**Saccharomyces cerevisiae KIN2 (Serine/threonine-protein kinase KIN2)**

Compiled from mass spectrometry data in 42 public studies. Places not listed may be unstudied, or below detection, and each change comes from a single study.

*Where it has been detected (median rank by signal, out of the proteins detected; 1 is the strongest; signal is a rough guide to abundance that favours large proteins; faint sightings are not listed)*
* meiotic cells | #610 of 2600 (1 study)
* cultured cells | #2000 of 3800 (33 studies, middle half 1100 to 2300)

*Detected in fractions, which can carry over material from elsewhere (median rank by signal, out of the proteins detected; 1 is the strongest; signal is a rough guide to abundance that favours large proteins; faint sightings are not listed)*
* cultured cells, nucleus | #850 of 3400 (1 study)
* cultured cells, crude membranes | #1000 of 3500 (1 study)
* cultured cells, chromatin | #1400 of 4600 (1 study)

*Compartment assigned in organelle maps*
* cytosol | yeast cells

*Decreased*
* nitrogen limitation (C/N 50) vs carbon limitation, in Saccharomyces cerevisiae chemostat cultures at dilution rate 0.2 per hour: 1.5x (n=2)

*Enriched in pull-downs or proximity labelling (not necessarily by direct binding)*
* Prp43-TAP pull-down vs untagged control pull-down, in TAP pull-downs from Saccharomyces cerevisiae BY4741 cells grown in YPD: quantified only in Prp43-TAP (n=4)

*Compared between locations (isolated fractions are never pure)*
* Elo3-isolated ER membranes vs whole cell lysate, in Saccharomyces cerevisiae cells expressing Elo3 bait grown in SCD complete medium: 1.5x higher (n=3)
* Rtn1-isolated ER membranes vs whole cell lysate, in Saccharomyces cerevisiae cells expressing Rtn1 bait grown in SCD complete medium: 1.7x higher (n=3)

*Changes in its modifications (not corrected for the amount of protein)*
* S151 phosphorylation (P13186): 8 days of starvation vs exponential growth, both untreated, in Saccharomyces cerevisiae cells grown in SD medium: 2.7x higher (n=3)
* S151 phosphorylation (P13186): heat shock vs exponential growth, both untreated, in Saccharomyces cerevisiae cells grown in SD medium: 7.5x higher (n=3)
* S151 phosphorylation (P13186): starvation vs exponential growth, in Saccharomyces cerevisiae BY4741 cells: 6.3x higher (n=2)
* S24 phosphorylation (P13186): 8 days of starvation vs exponential growth, both untreated, in Saccharomyces cerevisiae cells grown in SD medium: 5.4x lower (n=3)
* S24 phosphorylation (P13186): nitrogen starvation vs exponential growth, wild type, in Saccharomyces cerevisiae wild-type cells grown in synthetic dextrose complete medium: 1.6x higher (n=6)
* S24 phosphorylation (P13186): starvation vs exponential growth, in Saccharomyces cerevisiae BY4741 cells: 19x lower (n=2)
* S48 phosphorylation (P13186): rapamycin for 1 h vs untreated, in npr1 deletion cells, in Saccharomyces cerevisiae cells grown in synthetic dextrose complete medium: 1.6x lower (n=3)
* S549 phosphorylation (P13186): 8 days of starvation vs exponential growth, both untreated, in Saccharomyces cerevisiae cells grown in SD medium: 21x lower (n=3)
* S609 phosphorylation (P13186): 8 days of starvation vs exponential growth, both untreated, in Saccharomyces cerevisiae cells grown in SD medium: 3.7x lower (n=3)
* S609 phosphorylation (P13186): starvation vs exponential growth, in Saccharomyces cerevisiae BY4741 cells: 4x lower (n=2)
* S615 phosphorylation (P13186): nitrogen starvation vs exponential growth, wild type, in Saccharomyces cerevisiae wild-type cells grown in synthetic dextrose complete medium: 2.2x higher (n=6)
* S641 phosphorylation (P13186): rim15 deletion vs wild type, both treated with rapamycin for 1 h, in Saccharomyces cerevisiae cells grown in synthetic dextrose complete medium: 5.1x higher (n=3)
* S641 phosphorylation (P13186): nitrogen starvation vs exponential growth, wild type, in Saccharomyces cerevisiae wild-type cells grown in synthetic dextrose complete medium: 3.9x lower (n=6)
* S643 phosphorylation (P13186): starvation vs exponential growth, in Saccharomyces cerevisiae BY4741 cells: 4.8x lower (n=2)
* S706 phosphorylation (P13186): starvation vs exponential growth, in Saccharomyces cerevisiae BY4741 cells: quantified only in Exponential (n=2)
* S743 phosphorylation (P13186): starvation vs exponential growth, in Saccharomyces cerevisiae BY4741 cells: 4.5x lower (n=2)
* S748 phosphorylation (P13186): rapamycin for 1 h vs untreated, in npr1 deletion cells, in Saccharomyces cerevisiae cells grown in synthetic dextrose complete medium: 1.7x lower (n=3)
* S798 phosphorylation (P13186): starvation vs exponential growth, in Saccharomyces cerevisiae BY4741 cells: 7.1x higher (n=2)
* S885 phosphorylation (P13186): rim15 deletion vs wild type, both treated with rapamycin for 1 h, in Saccharomyces cerevisiae cells grown in synthetic dextrose complete medium: 2.8x lower (n=3)
* S885 phosphorylation (P13186): nitrogen starvation vs exponential growth, wild type, in Saccharomyces cerevisiae wild-type cells grown in synthetic dextrose complete medium: 1.9x lower (n=6)
* S888 phosphorylation (P13186): 8 days of starvation vs exponential growth, both untreated, in Saccharomyces cerevisiae cells grown in SD medium: 3.1x lower (n=3)
* S888 phosphorylation (P13186): heat shock vs exponential growth, both untreated, in Saccharomyces cerevisiae cells grown in SD medium: 2x lower (n=3)
* S888 phosphorylation (P13186): nitrogen starvation vs exponential growth, wild type, in Saccharomyces cerevisiae wild-type cells grown in synthetic dextrose complete medium: 5.5x higher (n=6)
* T1031 phosphorylation (P13186): heat shock vs exponential growth, both untreated, in Saccharomyces cerevisiae cells grown in SD medium: 2.2x higher (n=3)
* T1031 phosphorylation (P13186): nitrogen starvation vs exponential growth, wild type, in Saccharomyces cerevisiae wild-type cells grown in synthetic dextrose complete medium: 1.5x lower (n=6)
* T1031 phosphorylation (P13186): starvation vs exponential growth, in Saccharomyces cerevisiae BY4741 cells: 14x lower (n=2)
* T1035 phosphorylation (P13186): nitrogen starvation vs exponential growth, wild type, in Saccharomyces cerevisiae wild-type cells grown in synthetic dextrose complete medium: 6.9x higher (n=6)
* T26 phosphorylation (P13186): rapamycin for 1 h vs untreated, in npr1 deletion cells, in Saccharomyces cerevisiae cells grown in synthetic dextrose complete medium: 1.6x lower (n=3)
* T611 phosphorylation (P13186): rapamycin for 1 h vs untreated, in npr1 deletion cells, in Saccharomyces cerevisiae cells grown in synthetic dextrose complete medium: 2.2x lower (n=3)
* T629 phosphorylation (P13186): nitrogen starvation vs exponential growth, wild type, in Saccharomyces cerevisiae wild-type cells grown in synthetic dextrose complete medium: 2.6x lower (n=6)
* Y637 phosphorylation (P13186): rim15 deletion vs wild type, both treated with rapamycin for 1 h, in Saccharomyces cerevisiae cells grown in synthetic dextrose complete medium: 5.9x higher (n=3)